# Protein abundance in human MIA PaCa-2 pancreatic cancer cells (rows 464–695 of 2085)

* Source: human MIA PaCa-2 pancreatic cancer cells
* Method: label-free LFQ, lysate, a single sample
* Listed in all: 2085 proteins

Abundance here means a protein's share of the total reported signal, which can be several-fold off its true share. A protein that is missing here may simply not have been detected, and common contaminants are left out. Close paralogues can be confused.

Hsc70-interacting protein (ST13/ST13P5/ST13P4): 0.034%; Destrin (DSTN): 0.034%; 26S proteasome regulatory subunit 10B (PSMC6): 0.034%; Small ribosomal subunit protein eS28 (RPS28): 0.034%; RNA cytosine C(5)-methyltransferase NSUN2 (NSUN2): 0.034%; Protein arginine N-methyltransferase 1 (PRMT1/PRMT8): 0.034%; Poly(U)-binding-splicing factor PUF60 (PUF60): 0.033%; Coatomer subunit delta (ARCN1): 0.033%; Cathepsin D (CTSD): 0.033%; S-adenosylmethionine synthase isoform type-2 (MAT2A/MAT1A): 0.033%; SERPINE1 mRNA-binding protein 1 (SERBP1): 0.033%; Hypoxanthine-guanine phosphoribosyltransferase (HPRT1): 0.033%; Importin subunit alpha-1 (KPNA2): 0.033%; S-formylglutathione hydrolase (ESD): 0.033%; Ubiquitin carboxyl-terminal hydrolase 5 (USP5): 0.033%; Large ribosomal subunit protein eL29 (RPL29): 0.033%; Proteasome subunit alpha type-3 (PSMA3): 0.033%; Stalled ribosome sensor GCN1 (GCN1): 0.033%; Thioredoxin domain-containing protein 5 (TXNDC5): 0.033%; Rootletin (CROCC): 0.032%; Heterogeneous nuclear ribonucleoprotein D-like (HNRNPDL): 0.032%; Ephrin type-A receptor 2 (EPHA2/EPHA6/EPHB1/…): 0.032%; Calpain-1 catalytic subunit (CAPN1): 0.032%; Actin-related protein 2/3 complex subunit 1B (ARPC1B): 0.032%.
Dihydrolipoyllysine-residue succinyltransferase component of 2-oxoglutarate dehydrogenase complex, mitochondrial (DLST): 0.032%; AP-2 complex subunit beta (AP2B1): 0.032%; Small nuclear ribonucleoprotein Sm D1 (SNRPD1): 0.032%; Dihydropyrimidinase-related protein 2 (DPYSL2): 0.032%; Lamina-associated polypeptide 2, isoform alpha (TMPO): 0.032%; RNA-binding protein Raly (RALY): 0.032%; Small ribosomal subunit protein uS8 (RPS15A): 0.032%; Spermine synthase (SMS): 0.032%; ADP-ribosylation factor 1 (ARF1/ARF3): 0.032%; Caprin-1 (CAPRIN1): 0.031%; Large ribosomal subunit protein eL42 (RPL36A): 0.031%; CD44 antigen (CD44): 0.031%; Succinate dehydrogenase [ubiquinone] flavoprotein subunit, mitochondrial (SDHA): 0.031%; Vigilin (HDLBP): 0.031%; Sorcin (SRI): 0.031%; Ras-related protein Rap-1b (RAP1B/RAP1BL): 0.031%; Serine-threonine kinase receptor-associated protein (STRAP): 0.031%; Arginine--tRNA ligase, cytoplasmic (RARS1): 0.031%; Large ribosomal subunit protein eL36 (RPL36): 0.03%; FACT complex subunit SSRP1 (SSRP1): 0.03%; Microtubule-associated protein RP/EB family member 1 (MAPRE1): 0.03%; 14-3-3 protein eta (YWHAH): 0.03%; Heat shock protein 75 kDa, mitochondrial (TRAP1): 0.03%; Small nuclear ribonucleoprotein-associated proteins B and B' (SNRPB/SNRPN): 0.03%.
Ras-related protein Rab-11B (RAB11B/RAB11A): 0.03%; Eukaryotic translation initiation factor 3 subunit L (EIF3L): 0.03%; Nicotinamide N-methyltransferase (NNMT): 0.03%; Aldo-keto reductase family 1 member C1 (AKR1C1/AKR1C4): 0.03%; 26S proteasome non-ATPase regulatory subunit 3 (PSMD3): 0.03%; Transportin-1 (TNPO1): 0.03%; RNA-binding protein 14 (RBM14): 0.029%; Cohesin subunit SA-2 (STAG2/STAG3): 0.029%; Calumenin (CALU): 0.029%; Eukaryotic peptide chain release factor GTP-binding subunit ERF3A (GSPT1/GSPT2): 0.029%; Cytosol aminopeptidase (LAP3): 0.029%; Endoplasmic reticulum resident protein 29 (ERP29): 0.029%; NudC domain-containing protein 1 (NUDCD1): 0.029%; Adenylate kinase 2, mitochondrial (AK2): 0.029%; Phosphoglucomutase-1 (PGM1): 0.029%; Eukaryotic translation initiation factor 3 subunit I (EIF3I): 0.029%; Serine/threonine-protein kinase PAK 2 (PAK2): 0.029%; GrpE protein homolog 1, mitochondrial (GRPEL1): 0.029%; SH3 domain-binding glutamic acid-rich-like protein 3 (SH3BGRL3): 0.029%; N(G),N(G)-dimethylarginine dimethylaminohydrolase 1 (DDAH1): 0.029%; Omega-amidase NIT2 (NIT2): 0.029%; Splicing factor U2AF 65 kDa subunit (U2AF2): 0.029%; Large ribosomal subunit protein eL14 (RPL14): 0.029%; Phenylalanine--tRNA ligase beta subunit (FARSB): 0.029%.
Transcription elongation factor A protein 1 (TCEA1/TCEA2): 0.028%; Protein DEK (DEK): 0.028%; A-kinase anchor protein 12 (AKAP12): 0.028%; Tubulin alpha-1C chain (TUBA1C): 0.028%; TAR DNA-binding protein 43 (TARDBP): 0.028%; Tight junction protein 2 (TJP2): 0.028%; Transcription factor BTF3 (BTF3): 0.028%; DNA replication licensing factor MCM2 (MCM2): 0.028%; 26S proteasome non-ATPase regulatory subunit 4 (PSMD4): 0.028%; Serine/arginine-rich splicing factor 7 (SRSF7): 0.028%; BH3-interacting domain death agonist (BID): 0.028%; Tubulin-specific chaperone A (TBCA): 0.028%; Proteasome subunit alpha type-2 (PSMA2): 0.028%; ATP synthase peripheral stalk subunit OSCP, mitochondrial (ATP5PO): 0.028%; Methionine--tRNA ligase, cytoplasmic (MARS1): 0.027%; Enoyl-CoA hydratase, mitochondrial (ECHS1): 0.027%; Flap endonuclease 1 (FEN1): 0.027%; Ubiquitin thioesterase OTUB1 (OTUB1): 0.027%; Small nuclear ribonucleoprotein Sm D3 (SNRPD3): 0.027%; Nestin (NES): 0.027%; Pyruvate dehydrogenase E1 component subunit beta, mitochondrial (PDHB): 0.027%; Proteasome subunit beta type-2 (PSMB2): 0.027%; Dolichyl-diphosphooligosaccharide--protein glycosyltransferase subunit 1 (RPN1): 0.027%; Splicing factor U2AF 35 kDa subunit (U2AF1/U2AF1L4): 0.027%.
Single-stranded DNA-binding protein, mitochondrial (SSBP1): 0.027%; Cytochrome c oxidase subunit 5A, mitochondrial (COX5A): 0.027%; Small nuclear ribonucleoprotein F (SNRPF): 0.027%; Valine--tRNA ligase (VARS1): 0.027%; Carbonyl reductase [NADPH] 1 (CBR1): 0.027%; Macrophage-capping protein (CAPG): 0.027%; ATP-dependent RNA helicase DHX15 (DHX15): 0.026%; KH domain-containing, RNA-binding, signal transduction-associated protein 1 (KHDRBS1/KHDRBS2/KHDRBS3): 0.026%; EH domain-containing protein 2 (EHD2): 0.026%; Nucleolar RNA helicase 2 (DDX21): 0.026%; Small ribosomal subunit protein eS27 (RPS27): 0.026%; Calnexin (CANX): 0.026%; ATP-dependent RNA helicase DDX1 (DDX1): 0.026%; Copine-3 (CPNE3/CPNE8/CPNE5/…): 0.026%; Proteasome subunit beta type-5 (PSMB5): 0.026%; Proteasome subunit beta type-1 (PSMB1): 0.026%; Clathrin light chain A (CLTA): 0.025%; DNA replication licensing factor MCM7 (MCM7): 0.025%; CTP synthase 1 (CTPS1): 0.025%; Cell division control protein 42 homolog (CDC42): 0.025%; Caveolae-associated protein 2 (CAVIN2): 0.025%; Eukaryotic translation initiation factor 3 subunit F (EIF3F): 0.025%; Ran GTPase-activating protein 1 (RANGAP1): 0.025%; Protein SGT1 homolog (SUGT1): 0.025%.
Ribosomal L1 domain-containing protein 1 (RSL1D1): 0.025%; Dynein light chain 1, cytoplasmic (DYNLL1): 0.025%; NSFL1 cofactor p47 (NSFL1C): 0.025%; Eukaryotic translation initiation factor 4B (EIF4B): 0.025%; Ras-related protein Rab-6A (RAB6A): 0.025%; EF-hand domain-containing protein D2 (EFHD2/EFHD1): 0.025%; CCN family member 2 (CCN2): 0.025%; Thymidylate kinase (DTYMK): 0.025%; Nucleosome assembly protein 1-like 4 (NAP1L4): 0.025%; Catenin delta-1 (CTNND1): 0.025%; Reticulocalbin-1 (RCN1): 0.025%; E3 ubiquitin-protein ligase HUWE1 (HUWE1): 0.025%; Regulator of chromosome condensation (RCC1): 0.024%; GMP synthase [glutamine-hydrolyzing] (GMPS): 0.024%; Cytochrome b-c1 complex subunit 2, mitochondrial (UQCRC2): 0.024%; Thyroid hormone receptor-associated protein 3 (THRAP3): 0.024%; Caldesmon (CALD1/PPFIA2/PPFIA1): 0.024%; 26S proteasome non-ATPase regulatory subunit 14 (PSMD14): 0.024%; Proteasome subunit beta type-6 (PSMB6): 0.024%; Actin-related protein 2/3 complex subunit 4 (ARPC4): 0.024%; Large ribosomal subunit protein uL29 (RPL35): 0.024%; ATP-binding cassette sub-family E member 1 (ABCE1): 0.024%; NHP2-like protein 1 (SNU13): 0.024%; Fumarate hydratase, mitochondrial (FH): 0.024%.
Secernin-1 (SCRN1): 0.024%; Nicotinamide phosphoribosyltransferase (NAMPT): 0.024%; Actin-related protein 2/3 complex subunit 3 (ARPC3): 0.024%; Putative RNA-binding protein Luc7-like 2 (LUC7L2/FMC1): 0.024%; Lactoylglutathione lyase (GLO1): 0.024%; Asparagine synthetase [glutamine-hydrolyzing] (ASNS): 0.024%; Lysosome-associated membrane glycoprotein 1 (LAMP1): 0.023%; Mitotic checkpoint protein BUB3 (BUB3): 0.023%; Interleukin-18 (IL18): 0.023%; Coronin-1B (CORO1B): 0.023%; RNA-binding protein FXR1 (FXR1): 0.023%; Eukaryotic translation initiation factor 3 subunit D (EIF3D): 0.023%; Dipeptidyl peptidase 3 (DPP3): 0.023%; Glutaminase kidney isoform, mitochondrial (GLS): 0.023%; Serine/threonine-protein phosphatase 2A catalytic subunit alpha isoform (PPP2CA): 0.023%; UDP-glucose 6-dehydrogenase (UGDH): 0.023%; SAP domain-containing ribonucleoprotein (SARNP): 0.023%; BolA-like protein 2 (BOLA2): 0.022%; LIM domain and actin-binding protein 1 (LIMA1): 0.022%; DNA replication licensing factor MCM4 (MCM4/MCM8): 0.022%; THO complex subunit 4 (ALYREF): 0.022%; Myotrophin (MTPN): 0.022%; Protein phosphatase 1G (PPM1G): 0.022%; Acyl-protein thioesterase 1 (LYPLA1): 0.022%.
Protein S100-P (S100P): 0.022%; Leukotriene A-4 hydrolase (LTA4H): 0.022%; Small ribosomal subunit protein eS24 (RPS24): 0.022%; Proteasome subunit beta type-7 (PSMB7): 0.022%; UTP--glucose-1-phosphate uridylyltransferase (UGP2): 0.022%; Protein RCC2 (RCC2): 0.022%; DNA repair nuclease/redox regulator APEX1 (APEX1): 0.022%; NAD(P)H dehydrogenase [quinone] 1 (NQO1): 0.022%; Hexokinase-1 (HK1): 0.021%; 26S proteasome non-ATPase regulatory subunit 6 (PSMD6): 0.021%; Ras-related protein Rab-2A (RAB2A/RAB2B): 0.021%; Delta(3,5)-Delta(2,4)-dienoyl-CoA isomerase, mitochondrial (ECH1): 0.021%; Annexin A7 (ANXA7): 0.021%; CCHC-type zinc finger nucleic acid binding protein (CNBP): 0.021%; Cleavage and polyadenylation specificity factor subunit 5 (NUDT21): 0.021%; Alpha-1B-glycoprotein (A1BG): 0.021%; Cytochrome c oxidase subunit 6B1 (COX6B1): 0.021%; Dihydrolipoyllysine-residue acetyltransferase component of pyruvate dehydrogenase complex, mitochondrial (DLAT): 0.021%; Calretinin (CALB2): 0.021%; Syntenin-1 (SDCBP): 0.021%; Glutathione synthetase (GSS): 0.021%; Splicing factor 3A subunit 1 (SF3A1): 0.021%; Proteasome subunit beta type-4 (PSMB4): 0.021%; RNA-splicing ligase RtcB homolog (RTCB): 0.021%.
Annexin A4 (ANXA4): 0.021%; Splicing factor 1 (SF1): 0.021%; Protein AHNAK2 (AHNAK2): 0.021%; Haloacid dehalogenase-like hydrolase domain-containing 5 (HDHD5): 0.02%; Cytosolic acyl coenzyme A thioester hydrolase (ACOT7/ACOT7L): 0.02%; Cytoplasmic dynein 1 intermediate chain 2 (DYNC1I2): 0.02%; PRKC apoptosis WT1 regulator protein (PAWR): 0.02%; CD9 antigen (CD9): 0.02%; Actin-related protein 2/3 complex subunit 2 (ARPC2): 0.02%; Guanine nucleotide-binding protein G(i) subunit alpha-2 (GNAI2/GNAO1/GNAT1/…): 0.02%; Platelet-activating factor acetylhydrolase IB subunit alpha2 (PAFAH1B2): 0.02%; Electron transfer flavoprotein subunit beta (ETFB): 0.02%; Nucleoprotein TPR (TPR): 0.02%; Actin-related protein 2/3 complex subunit 5 (ARPC5): 0.02%; Small nuclear ribonucleoprotein E (SNRPE): 0.02%; rRNA 2'-O-methyltransferase fibrillarin (FBL): 0.02%; Insulin-like growth factor 2 mRNA-binding protein 3 (IGF2BP3): 0.02%; Isocitrate dehydrogenase [NAD] subunit alpha, mitochondrial (IDH3A): 0.02%; Structural maintenance of chromosomes protein 4 (SMC4): 0.02%; Guanine nucleotide-binding protein G(I)/G(S)/G(T) subunit beta-1 (GNB1/GNB3): 0.02%; Large ribosomal subunit protein eL43 (RPL37A/RPL37AP8): 0.019%; Peroxiredoxin-4 (PRDX4): 0.019%; Thioredoxin domain-containing protein 17 (TXNDC17): 0.019%; Glutamine--tRNA ligase (QARS1): 0.019%.
Ribosome maturation protein SBDS (SBDS): 0.019%; Insulin-like growth factor 2 mRNA-binding protein 2 (IGF2BP2): 0.019%; Glutamine--fructose-6-phosphate aminotransferase [isomerizing] 1 (GFPT1): 0.019%; Succinate dehydrogenase [ubiquinone] iron-sulfur subunit, mitochondrial (SDHB): 0.019%; Annexin A11 (ANXA11/ANXA13): 0.019%; Ribose-phosphate pyrophosphokinase 1 (PRPS1): 0.019%; Cytochrome c oxidase subunit 4 isoform 1, mitochondrial (COX4I1): 0.019%; L-lactate dehydrogenase B chain (LDHB): 0.019%; Tropomyosin beta chain (TPM2): 0.019%; Dipeptidyl peptidase 1 (CTSC): 0.019%; Ubiquitin-conjugating enzyme E2 K (UBE2K): 0.019%; Alcohol dehydrogenase class-3 (ADH5): 0.019%; Scaffold attachment factor B1 (SAFB): 0.019%; Cysteine and glycine-rich protein 1 (CSRP1): 0.019%; Structural maintenance of chromosomes protein 3 (SMC3): 0.019%; Cytoplasmic aconitate hydratase (ACO1/PDE2A): 0.018%.